== DUB activity-probe labelling in human SH-SY5Y lysate treated with 10 µM of the covalent USP30 inhibitor USP30-I-1 ==

USP30 is a mitochondrial outer-membrane deubiquitinase that restrains mitophagy, and USP30-I-1 inhibits it by reacting covalently with its catalytic cysteine through a cyanopyrrolidine group. SH-SY5Y neuroblastoma lysates were preincubated with 10 µM inhibitor or DMSO. They were then labelled with the HA-Ub-PA probe, which tags active cysteine deubiquitinases, and the labelled enzymes were pulled down with anti-HA beads. Reduced capture of a DUB indicates that the inhibitor occupies its active site.

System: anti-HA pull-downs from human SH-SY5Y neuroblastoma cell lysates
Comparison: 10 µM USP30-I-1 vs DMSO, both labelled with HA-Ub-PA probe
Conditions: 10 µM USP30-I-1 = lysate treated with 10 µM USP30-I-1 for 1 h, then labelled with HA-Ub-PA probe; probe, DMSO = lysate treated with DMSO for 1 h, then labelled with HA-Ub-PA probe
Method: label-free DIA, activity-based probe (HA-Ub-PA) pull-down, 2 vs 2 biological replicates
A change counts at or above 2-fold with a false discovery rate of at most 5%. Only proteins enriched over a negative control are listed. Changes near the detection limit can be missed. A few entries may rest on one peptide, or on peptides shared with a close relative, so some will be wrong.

Of 1184 proteins tested, none was higher and 1 lower in “10 µM USP30-I-1” than in “probe, DMSO”.

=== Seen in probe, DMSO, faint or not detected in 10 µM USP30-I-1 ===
USP30, Ubiquitin carboxyl-terminal hydrolase 30; 2/2 replicates

USP30 was captured in the DMSO control but not detected after 10 µM inhibitor, so its probe labelling was blocked at this concentration. Partial reductions of other DUBs at this high dose, such as USP10, may fall below the significance threshold here.